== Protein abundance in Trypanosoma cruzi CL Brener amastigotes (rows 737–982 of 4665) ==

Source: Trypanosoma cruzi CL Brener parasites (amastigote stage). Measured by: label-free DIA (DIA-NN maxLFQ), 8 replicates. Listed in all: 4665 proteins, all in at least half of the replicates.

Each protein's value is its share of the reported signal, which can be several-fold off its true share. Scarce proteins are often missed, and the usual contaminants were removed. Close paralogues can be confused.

737. Tc00.1047053508059.50, BAR domain-containing protein; 0.02%
738. Tc00.1047053503899.130, Glutathione peroxidase; 0.02%
739. Tc00.1047053510609.20, Uncharacterized protein; 0.02%
740. Tc00.1047053505999.170, Uncharacterized protein; 0.02%
741. Tc00.1047053509715.40, rRNA 2'-O-methyltransferase fibrillarin; 0.02%
742. Tc00.1047053509563.50, Uncharacterized protein; 0.02%
743. Tc00.1047053508185.10, Probable enoyl-CoA hydratase, mitochondrial; 0.02%
744. Tc00.1047053508153.20, Dynamin, putative; 0.02%
745. Tc00.1047053510421.320, Pyruvate dehydrogenase E1 component subunit beta; 0.02%
746. Tc00.1047053506213.30, Replication termination factor 2; 0.02%
747. Tc00.1047053509575.20, Uncharacterized protein; 0.02%
748. Tc00.1047053507063.20, Translation initiation factor, putative; 0.02%
749. Tc00.1047053485683.10, RNA-binding protein 42 (RNA-binding motif protein 42); 0.02%
750. Tc00.1047053507053.180, ER membrane protein complex subunit 1; 0.019%
751. Tc00.1047053509353.60, Calmodulin, putative; 0.019%
752. Tc00.1047053506321.280, Uncharacterized protein; 0.019%
753. Tc00.1047053506297.350, S-phase kinase-associated protein, putative; 0.019%
754. Tc00.1047053506421.10, Retrotransposon hot spot (RHS) protein, putative; 0.019%
755. Tc00.1047053506357.130, TOG domain-containing protein; 0.019%
756. Tc00.1047053508989.90, MIF4G domain-containing protein; 0.019%
757. Tc00.1047053510257.60, 3-ketoacyl-CoA reductase; 0.019%
758. Tc00.1047053506977.90, Proteasome regulatory non-ATPase subunit 5, putative; 0.019%
759. Tc00.1047053510317.7, SAM domain-containing protein; 0.019%
760. Tc00.1047053506407.100, Uncharacterized protein; 0.019%
761. Tc00.1047053503971.10, Fe2OG dioxygenase domain-containing protein; 0.019%
762. Tc00.1047053506855.100, Uncharacterized protein; 0.019%
763. Tc00.1047053425969.5, Autophagy-related protein 27; 0.019%
764. Tc00.1047053509023.110, Heat shock protein HslVU, ATPase subunit HslU, putative; 0.019%
765. Tc00.1047053506959.20, Thioredoxin domain-containing protein; 0.019%
766. Tc00.1047053504149.110, GTP-binding protein, putative; 0.019%
767. Tc00.1047053508257.110, TPR protein; 0.019%
768. Tc00.1047053510299.50, Mannosyltransferase; 0.019%
769. Tc00.1047053509153.90, Bifunctional dihydrofolate reductase-thymidylate synthase; 0.019%
770. Tc00.1047053508461.290, 4E-interacting protein; 0.019%
771. Tc00.1047053511239.49, Adenosine 5'-monophosphoramidase, putative; 0.019%
772. Tc00.1047053510003.20, Uncharacterized protein; 0.019%
773. Tc00.1047053506127.30, phenylalanine--tRNA ligase; 0.019%
774. Tc00.1047053509247.50, methionine--tRNA ligase; 0.019%
775. Tc00.1047053506559.70, DoxX; 0.019%
776. Tc00.1047053511907.200, Cysteine peptidase inhibitor, putative; 0.019%
777. Tc00.1047053510515.60, Cytosolic leucyl aminopeptidase, putative; 0.019%
778. Tc00.1047053511589.160, Replication factor C, subunit 4, putative; 0.018%
779. Tc00.1047053510123.20, Mitogen activated protein kinase, putative; 0.018%
780. Tc00.1047053508153.460, SAM domain-containing protein; 0.018%
781. Tc00.1047053508357.100, Serine-threonine kinase receptor-associated protein; 0.018%
782. Tc00.1047053508707.90, Proteasome regulatory non-ATPase subunit 7, putative; 0.018%
783. Tc00.1047053506859.180, Uncharacterized protein; 0.018%
784. Tc00.1047053511367.70, Dihydrolipoamide acetyltransferase, putative; 0.018%
785. Tc00.1047053511865.10, Flagellar attachment zone protein 1 conserved domain-containing protein; 0.018%
786. Tc00.1047053511365.70, Proteasome regulatory non-ATPase subunit, putative; 0.018%
787. Tc00.1047053506857.20, Pyrroline-5-carboxylate reductase; 0.018%
788. Tc00.1047053510741.229, Ubiquitin-activating enzyme E1, putative; 0.018%
789. Tc00.1047053511807.290, SEP domain-containing protein; 0.018%
790. Tc00.1047053508323.9, Farnesyl pyrophosphate synthase, putative; 0.018%
791. Tc00.1047053511661.50, Small ubiquitin protein, putative; 0.018%
792. Tc00.1047053510575.200, Chaperone DnaJ protein, putative; 0.018%
793. Tc00.1047053511145.70, Centromere/microtubule binding protein cbf5, putative; 0.018%
794. Tc00.1047053506251.30, Rab-GAP TBC domain-containing protein; 0.018%
795. Tc00.1047053506297.300, Eukaryotic release factor 3, putative; 0.018%
796. Tc00.1047053507873.20, Cell differentiation protein, putative; 0.018%
797. Tc00.1047053508827.110, Leucine-rich repeat protein (LRRP), putative; 0.018%
798. Tc00.1047053510007.70, ATP-dependent zinc metallopeptidase, putative; 0.018%
799. Tc00.1047053507927.100, Uncharacterized protein; 0.018%
800. Tc00.1047053511727.50, Uncharacterized protein; 0.018%
801. Tc00.1047053506437.30, Amastin, putative; 0.018%
802. Tc00.1047053509979.100, Uncharacterized protein; 0.018%, found in 4 of 8
803. Tc00.1047053509965.250, Ubiquitin fusion degradation protein 2, putative; 0.018%
804. Tc00.1047053506211.114, Kinesin-like protein; 0.018%
805. Tc00.1047053504153.360, Succinyl-CoA:3-ketoacid-coenzyme A transferase; 0.018%
806. Tc00.1047053508257.150, Small nuclear ribonucleoprotein Sm D3; 0.018%
807. Tc00.1047053506127.50, MEX67-like NTF2-like domain-containing protein; 0.017%
808. Tc00.1047053508651.20, Cytochrome c oxidase subunit 10, putative; 0.017%
809. Tc00.1047053503395.50, 40S ribosomal protein S12; 0.017%
810. Tc00.1047053506855.140, Vesicule-associated membrane protein, putative; 0.017%
811. Tc00.1047053507521.50, Proteasome subunit beta; 0.017%
812. Tc00.1047053504013.60, Regulatory subunit of protein kinase a-like protein, putative; 0.017%
813. Tc00.1047053511647.4, carbamoyl-phosphate synthase (ammonia); 0.017%
814. Tc00.1047053511469.20, Uncharacterized protein; 0.017%
815. Tc00.1047053506621.30, Ribonucleoside-diphosphate reductase small chain, putative; 0.017%
816. Tc00.1047053509207.40, Tripartite attachment complex protein 102; 0.017%
817. Tc00.1047053509229.80, Mitochondrial processing peptidase alpha subunit, putative; 0.017%
818. Tc00.1047053509011.60, Uncharacterized protein; 0.017%
819. Tc00.1047053511499.59, Small nuclear ribonucleoprotein E; 0.017%
820. Tc00.1047053507929.10, Kinesin, putative; 0.017%
821. Tc00.1047053510993.10, V-type proton ATPase subunit G; 0.017%
822. Tc00.1047053504113.20, MYH7B protein, putative; 0.017%
823. Tc00.1047053504045.80, DNA/pantothenate metabolism flavoprotein C-terminal domain-containing protein; 0.017%
824. Tc00.1047053511151.50, FAD synthase; 0.017%
825. Tc00.1047053506195.170, CS domain-containing protein; 0.017%
826. Tc00.1047053511621.120, Ras-related protein Rab-14; 0.017%
827. Tc00.1047053506247.220, Histidine ammonia-lyase; 0.017%
828. Tc00.1047053510311.70, 26S protease regulatory subunit, putative; 0.017%
829. Tc00.1047053506529.430, Alanine aminotransferase, putative; 0.017%
830. Tc00.1047053506797.120, RRM domain-containing protein; 0.017%
831. Tc00.1047053508717.30, ribose-phosphate diphosphokinase; 0.017%
832. Tc00.1047053506559.410, Aminotransferase class IV; 0.017%
833. Tc00.1047053509693.80, Hypoxanthine-guanine phosphoribosyltransferase, putative; 0.017%
834. Tc00.1047053510431.250, ribose-phosphate diphosphokinase; 0.017%
835. Tc00.1047053508989.9, Nucleoside phosphorylase, putative; 0.017%
836. Tc00.1047053511479.39, Uncharacterized protein; 0.017%
837. Tc00.1047053505763.10, Proton motive ATPase 1, putative; 0.017%
838. Tc00.1047053510409.50, Regulatory subunit of protein kinase a-like protein; 0.017%
839. Tc00.1047053508601.119, Ribose 5-phosphate isomerase, putative; 0.017%
840. Tc00.1047053508879.10, Uncharacterized protein; 0.017%
841. Tc00.1047053507105.60, Uncharacterized protein; 0.017%
842. Tc00.1047053506529.508, Glucose-6-phosphate isomerase; 0.017%
843. Tc00.1047053506405.10, Phosphomannomutase-like protein, putative; 0.017%
844. Tc00.1047053509937.160, J domain-containing protein; 0.017%
845. Tc00.1047053508727.9, CCR4-NOT transcription complex subunit 10; 0.017%
846. Tc00.1047053507765.70, 40S ribosomal protein S21, putative; 0.017%
847. Tc00.1047053511229.80, Eukaryotic translation initiation factor 3 subunit I; 0.017%
848. Tc00.1047053511727.40, Ubiquitin-conjugating enzyme protein, putative; 0.017%
849. Tc00.1047053503505.10, 60S acidic ribosomal protein P2, putative; 0.017%
850. Tc00.1047053506443.70, Glutathione-S-transferase/glutaredoxin, putative; 0.017%
851. Tc00.1047053506907.30, Uncharacterized protein; 0.017%
852. Tc00.1047053508881.120, Prefoldin subunit 3; 0.016%
853. Tc00.1047053506625.70, RNA-binding protein, putative; 0.016%
854. Tc00.1047053507715.10, D-alanyl-glycyl endopeptidase-like protein, putative; 0.016%
855. Tc00.1047053504213.120, Proteasome subunit alpha type; 0.016%
856. Tc00.1047053510661.110, Present in the outer mitochondrial membrane proteome 7; 0.016%
857. Tc00.1047053511239.40, Uncharacterized protein; 0.016%
858. Tc00.1047053504103.20, RNA-editing substrate-binding complex 6 protein domain-containing protein; 0.016%
859. Tc00.1047053509585.10, Dynein heavy chain, putative; 0.016%
860. Tc00.1047053510719.250, Cell division control protein 73 C-terminal domain-containing protein; 0.016%
861. Tc00.1047053503409.10, Protein kinase domain-containing protein; 0.016%
862. Tc00.1047053508457.30, Glycine cleavage system H protein; 0.016%
863. Tc00.1047053506999.140, Uncharacterized protein; 0.016%
864. Tc00.1047053509895.10, Mitochondrial RNA binding complex 1 subunit; 0.016%
865. Tc00.1047053506945.30, CAS/CSE/importin domain protein, putative; 0.016%
866. Tc00.1047053509103.10, Pre-mRNA-processing factor 19; 0.016%
867. Tc00.1047053508515.80, Uncharacterized protein; 0.016%
868. Tc00.1047053509769.60, Succinate dehydogenase/fumarate reductase N-terminal domain-containing protein; 0.016%
869. Tc00.1047053508817.130, carbonic anhydrase; 0.016%
870. Tc00.1047053510759.80, Uncharacterized protein; 0.016%
871. Tc00.1047053510873.10, NAD(P)-dependent steroid dehydrogenase protein, putative; 0.016%
872. Tc00.1047053508153.1050, ATP-dependent DEAD/H RNA helicase; 0.016%
873. Tc00.1047053511923.130, Succinate dehydrogenase subunit; 0.016%
874. Tc00.1047053507053.10, 50S ribosomal protein L7Ae, putative; 0.016%
875. Tc00.1047053507105.10, Coatomer subunit beta'; 0.016%
876. Tc00.1047053511295.50, Uncharacterized protein; 0.016%
877. Tc00.1047053506559.300, G-actin binding protein, putative; 0.016%
878. Tc00.1047053504125.50, Mitochondrial carrier protein, putative; 0.016%
879. Tc00.1047053511289.14, Protein kinase, putative; 0.016%
880. Tc00.1047053504125.60, Kinesin-like protein; 0.016%
881. Tc00.1047053506945.290, Ribosomal protein L15; 0.016%
882. Tc00.1047053508813.60, Uncharacterized protein; 0.016%
883. Tc00.1047053507053.170, AB hydrolase-1 domain-containing protein; 0.016%
884. Tc00.1047053510055.50, FHA domain-containing protein; 0.016%
885. Tc00.1047053508661.10, Eukaryotic translation initiation factor 4E type 5; 0.016%
886. Tc00.1047053510901.150, Proteasome regulatory non-ATPase subunit 2, putative; 0.016%
887. Tc00.1047053505977.26, 60S acidic ribosomal protein P2, putative; 0.016%
888. Tc00.1047053506925.190, Prefoldin subunit 4; 0.016%
889. Tc00.1047053505939.30, Uncharacterized protein; 0.015%
890. Tc00.1047053511511.170, ADP-ribosylation factor-like protein, putative; 0.015%
891. Tc00.1047053506821.210, NADH-cytochrome b5 reductase; 0.015%
892. Tc00.1047053508373.10, Glutamine dependent carbamoyl-phosphate synthase, putative; 0.015%
893. Tc00.1047053510797.10, 2-oxoglutarate dehydrogenase subunit, putative; 0.015%
894. Tc00.1047053505193.100, Methyltransferase domain containing protein; 0.015%
895. Tc00.1047053507611.10, Retrotransposon hot spot (RHS) protein, putative; 0.015%
896. Tc00.1047053509051.30, UDP-glucuronic acid decarboxylase 1; 0.015%
897. Tc00.1047053506727.50, Uncharacterized protein; 0.015%
898. Tc00.1047053503589.10, mannose-1-phosphate guanylyltransferase; 0.015%
899. Tc00.1047053506945.330, Tetratricopeptide repeat domain 39B; 0.015%
900. Tc00.1047053506795.90, CSD domain-containing protein; 0.015%
901. Tc00.1047053424123.40, RNA-binding protein, putative; 0.015%
902. Tc00.1047053511809.120, N-acetyltransferase domain-containing protein; 0.015%
903. Tc00.1047053510823.70, 60S acidic ribosomal protein, putative; 0.015%
904. Tc00.1047053506563.30, Coatomer subunit beta; 0.015%
905. Tc00.1047053504043.10, CCR4-NOT transcription complex subunit 3; 0.015%
906. Tc00.1047053510055.60, Methyltransferase; 0.015%
907. Tc00.1047053510357.140, Transmembrane protein; 0.015%
908. Tc00.1047053507143.10, Signal peptidase complex subunit 3; 0.015%
909. Tc00.1047053503575.50, Fatty acyl CoA synthetase, putative; 0.015%
910. Tc00.1047053511589.140, phosphoenolpyruvate mutase; 0.015%
911. Tc00.1047053507241.30, Arginine kinase, putative; 0.015%
912. Tc00.1047053511727.140, phenylalanine--tRNA ligase; 0.015%
913. Tc00.1047053508741.300, Probable 26S proteasome regulatory subunit rpn-6.2; 0.015%
914. Tc00.1047053508175.370, glutamine synthetase; 0.015%
915. Tc00.1047053508649.20, CCR4-NOT transcription complex subunit 11; 0.015%
916. Tc00.1047053510257.10, PDZ domain-containing protein; 0.015%
917. Tc00.1047053507641.60, Aldehyde dehydrogenase, putative; 0.015%
918. Tc00.1047053507677.50, Uncharacterized protein; 0.015%
919. Tc00.1047053508065.40, BAP29/BAP31 transmembrane domain-containing protein; 0.015%
920. Tc00.1047053509671.10, CHAT domain-containing protein; 0.015%
921. Tc00.1047053509877.40, Ankyrin/TPR repeat protein; 0.015%
922. Tc00.1047053504071.60, Uncharacterized protein; 0.015%
923. Tc00.1047053507723.100, Cytochrome c oxidase subunit IX, putative; 0.015%
924. Tc00.1047053508897.110, peptidylprolyl isomerase; 0.015%
925. Tc00.1047053506587.40, Probable eukaryotic initiation factor 4A; 0.015%
926. Tc00.1047053507011.60, Structural maintenance of chromosomes protein; 0.015%
927. Tc00.1047053511557.70, AAA+ ATPase domain-containing protein; 0.015%
928. Tc00.1047053504033.120, Uncharacterized protein; 0.015%
929. Tc00.1047053511215.119, 69 kDa paraflagellar rod protein, putative; 0.014%
930. Tc00.1047053506829.100, Fatty acyl CoA syntetase 1, putative; 0.014%
931. Tc00.1047053510989.60, Uncharacterized protein; 0.014%
932. Tc00.1047053508577.60, Uncharacterized protein; 0.014%
933. Tc00.1047053511269.50, Protein kinase A catalytic subunit, putative; 0.014%, found in 7 of 8
934. Tc00.1047053506681.60, Uncharacterized protein; 0.014%
935. Tc00.1047053506945.190, sterol 22-desaturase; 0.014%, found in 5 of 8
936. Tc00.1047053510329.90, C-8 sterol isomerase, putative; 0.014%
937. Tc00.1047053509937.100, Ubiquitin-ribosomal protein eL40 fusion protein; 0.014%
938. Tc00.1047053506337.130, Uncharacterized protein; 0.014%
939. Tc00.1047053508277.140, phosphomevalonate kinase; 0.014%
940. Tc00.1047053510141.10, Oxidoreductase, putative; 0.014%
941. Tc00.1047053506205.20, PH domain-containing protein; 0.014%
942. Tc00.1047053508479.180, EF-hand domain-containing protein; 0.014%
943. Tc00.1047053506739.200, protein-serine/threonine phosphatase; 0.014%
944. Tc00.1047053506303.80, R27-2 protein; 0.014%
945. Tc00.1047053508839.80, Amidase domain-containing protein; 0.014%
946. Tc00.1047053505171.60, Metal-dependent protein hydrolase; 0.014%
947. Tc00.1047053511249.60, Protein kinase, putative; 0.014%
948. Tc00.1047053504045.110, urocanate hydratase; 0.014%
949. Tc00.1047053507739.110, Myosin IB heavy chain, putative; 0.014%
950. Tc00.1047053510507.20, propanoyl-CoA C-acyltransferase; 0.014%
951. Tc00.1047053507927.20, Mitochondrial oligo_U binding protein TBRGG1, putative; 0.014%
952. Tc00.1047053506795.44, Multifunctional fusion protein; 0.014%
953. Tc00.1047053507211.40, Inosine-5'-monophosphate dehydrogenase; 0.014%
954. Tc00.1047053508373.29, Orotidine 5'-phosphate decarboxylase; 0.014%
955. Tc00.1047053508303.65, Thioredoxin-like protein, putative; 0.014%
956. Tc00.1047053510299.10, Protein MEMO1; 0.014%
957. Tc00.1047053504013.90, Signal recognition particle subunit SRP68; 0.014%
958. Tc00.1047053503945.10, Eukaryotic translation initiation factor 1A, putative; 0.014%
959. Tc00.1047053510655.120, Xaa-Pro dipeptidase; 0.014%
960. Tc00.1047053510717.30, oxoglutarate dehydrogenase (succinyl-transferring); 0.014%
961. Tc00.1047053504133.30, Tyrosine protein kinase, putative; 0.014%
962. Tc00.1047053511825.220, Alanine--tRNA ligase; 0.014%
963. Tc00.1047053506241.70, Calcium motive p-type ATPase, putative; 0.014%
964. Tc00.1047053509979.60, Sec1 family transport protein, putative; 0.014%
965. Tc00.1047053504147.70, Uncharacterized protein; 0.014%
966. Tc00.1047053506591.20, U-box domain protein, putative; 0.014%
967. Tc00.1047053507081.120, Trans-sialidase; 0.014%
968. Tc00.1047053508153.990, Uncharacterized protein; 0.014%
969. Tc00.1047053509577.9, Uncharacterized protein; 0.014%
970. Tc00.1047053510855.10, peptide-methionine (S)-S-oxide reductase; 0.014%
971. Tc00.1047053508153.330, Katanin-like protein, putative; 0.014%
972. Tc00.1047053509733.130, Cilia- and flagella-associated protein 36; 0.014%
973. Tc00.1047053508837.80, Clu domain-containing protein; 0.014%
974. Tc00.1047053509999.70, Uncharacterized protein; 0.014%
975. Tc00.1047053503891.100, Proteasome subunit beta; 0.014%
976. Tc00.1047053511021.10, Serine/threonine-protein phosphatase; 0.014%
977. Tc00.1047053509563.30, Dynein assembly factor with WD repeat domains 1; 0.014%
978. Tc00.1047053507001.110, Galactokinase-like protein, putative; 0.014%
979. Tc00.1047053506559.550, C2 domain-containing protein; 0.014%
980. Tc00.1047053507669.170, Guanine nucleotide-binding protein beta subunit-like protein, putative; 0.014%
981. Tc00.1047053507993.330, Diphosphomevalonate decarboxylase; 0.014%
982. Tc00.1047053510301.50, BILBO1 N-terminal domain-containing protein; 0.014%